== Dynamin-2A (DRP2A), Arabidopsis thaliana [Q9SE83] ==

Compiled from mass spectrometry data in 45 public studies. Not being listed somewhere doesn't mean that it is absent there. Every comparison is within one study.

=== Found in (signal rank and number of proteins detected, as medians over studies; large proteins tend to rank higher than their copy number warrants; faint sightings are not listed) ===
  root	no. 790 of 5700 (6 studies, 530 to 1800)
  mature pollen	no. 1000 of 3700 (1 study)
  leaf	no. 1200 of 3100 (5 studies, 340 to 2100)
  seedling	no. 1500 of 4300 (15 studies, middle half 780 to 1900)
  cultured cells	no. 1800 of 5100 (2 studies, 1300 to 2200)
  embryo	no. 1100 of 1900 (1 study)
  shoot	no. 1800 of 4400 (5 studies, 1400 to 2200)
  leaf epidermis	no. 1800 of 3700 (1 study)
  seedling (Arabidopsis thaliana with Actinacidiphila cocklensis)	no. 1400 of 2400 (1 study)
  seedling (Arabidopsis thaliana with Actinacidiphila bryophytorum)	no. 1500 of 2400 (1 study)
  seed	no. 2100 of 4600 (2 studies, 820 to 3400)
  whole plant	no. 2100 of 4600 (5 studies, 1100 to 3600)
  leaf epidermis (Arabidopsis thaliana with Fusarium graminearum)	no. 1900 of 3600 (1 study)
  rosette	no. 2400 of 4600 (2 studies, 2400 to 2500)

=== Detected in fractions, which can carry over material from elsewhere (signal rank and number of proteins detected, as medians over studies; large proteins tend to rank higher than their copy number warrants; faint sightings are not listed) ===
  inflorescence, nuclei-enriched extract	no. 70 of 3200 (1 study)
  leaf, cell wall	no. 180 of 2300 (1 study)
  root, plasma membrane	no. 540 of 4800 (1 study)
  seed, polysomes	no. 620 of 5300 (1 study)
  chloroplasts	no. 780 of 3700 (1 study)
  seed, monosomes	no. 1200 of 6300 (1 study)

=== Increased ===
  rosette leaves of hydroponically grown Arabidopsis thaliana Col-0 plants; iron deficiency vs control: 1.6-fold (n=4)
  seeds of Arabidopsis thaliana Col-0; 48 h vs 26 h after imbibition: 4.9-fold (n=3)
  shoots of 14-day-old Arabidopsis thaliana seedlings grown on MS Gelzan plates; proUBQ10::sfGFP-MfnG (OMY-producing) vs wild type: 1.5-fold (n=3)

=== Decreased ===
  seeds of Arabidopsis thaliana accession Cvi-0 vs seeds of Arabidopsis thaliana accession Col-0; Cvi-0 vs Col-0, imbibed seeds, monosomal fraction: 3.7-fold (n=3)
  seeds of Arabidopsis thaliana accession Cvi-0 vs seeds of Arabidopsis thaliana accession Col-0; Cvi-0 vs Col-0, imbibed seeds, polysomal fraction: 4.1-fold (n=3)
  Arabidopsis thaliana Col-0 plants; carbon starvation vs control with carbon: 1.6-fold (n=4)
  Arabidopsis thaliana Col-0 plants; nitrogen starvation vs control with nitrogen: 1.5-fold (n=4)
  Arabidopsis thaliana plants; nitrogen starvation vs control with nitrogen, in atg5 knockout: 1.8-fold (n=4)
  Arabidopsis thaliana plants; carbon starvation vs control with carbon, in atg7 knockout: 1.7-fold (n=4)
  Arabidopsis thaliana plants; nitrogen starvation vs control with nitrogen, in atg8 nine-gene mutant: 1.6-fold (n=4)